## Effect of iron and magnesium depletion on the Collimonas pratensis PMB3(1) proteome

This compares cells of the mineral-weathering soil bacterium Collimonas pratensis PMB3(1) grown for 20 h without any mineral in glucose-based Bushnell-Haas minimal medium, either complete or lacking iron and magnesium. Both metals are often scarce in acidic forest soils and are essential for bacterial growth. Proteins from whole cells were compared by spectral counting.

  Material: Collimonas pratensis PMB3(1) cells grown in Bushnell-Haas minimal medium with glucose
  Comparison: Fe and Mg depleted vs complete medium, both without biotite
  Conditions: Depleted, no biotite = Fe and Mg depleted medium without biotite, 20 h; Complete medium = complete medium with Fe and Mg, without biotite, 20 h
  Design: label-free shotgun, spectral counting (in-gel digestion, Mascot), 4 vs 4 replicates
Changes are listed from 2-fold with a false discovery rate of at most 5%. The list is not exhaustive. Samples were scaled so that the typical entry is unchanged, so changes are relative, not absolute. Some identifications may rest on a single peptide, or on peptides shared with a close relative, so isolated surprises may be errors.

Of 2827 proteins compared, 6 were higher and 7 lower in “Depleted, no biotite” than in “Complete medium”.

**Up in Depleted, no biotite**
gene_or_accession	protein	fold_change
COLLI_v1_240058	Membrane fusion protein	21x
COLLI_v1_180099	conserved protein of unknown function	3.2x
COLLI_v1_180048	L-lactate dehydrogenase	3x

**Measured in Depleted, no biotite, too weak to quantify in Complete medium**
gene_or_accession	protein	replicates_detected
COLLI_v1_240057	Heavy metal efflux pump, CzcA family protein	4/4
COLLI_v1_170054	Mg(2(+)) importing P-type ATPase	4/4
COLLI_v1_240056	Efflux transporter, outer membrane factor (OMF) lipo, NodT family protein	4/4

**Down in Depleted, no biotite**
id	name	fold_change
COLLI_v1_630017	tartronate semialdehyde reductase 2	13x
COLLI_v1_630018	hydroxypyruvate isomerase	13x
COLLI_v1_130038	Urea ABC transporter, urea binding protein	10x
COLLI_v1_410084	Phosphoserine phosphatase	7.7x
COLLI_v1_290055	Peptidase M20/M25/M40 family protein	3x

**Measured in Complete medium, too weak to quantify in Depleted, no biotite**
id	description	replicates_detected
COLLI_v1_630019	glyoxylate carboligase	4/4
COLLI_v1_420042	Formate dehydrogenase	4/4

In the depleted medium a magnesium-importing P-type ATPase is detected, together with three adjacent components of a CzcA-type RND efflux system: the pump, its membrane fusion protein and an outer membrane factor. Glyoxylate carboligase, tartronate semialdehyde reductase and hydroxypyruvate isomerase, consecutive genes of the glyoxylate-to-glycerate pathway, are instead higher in complete medium, as are a formate dehydrogenase and a urea-binding transport protein.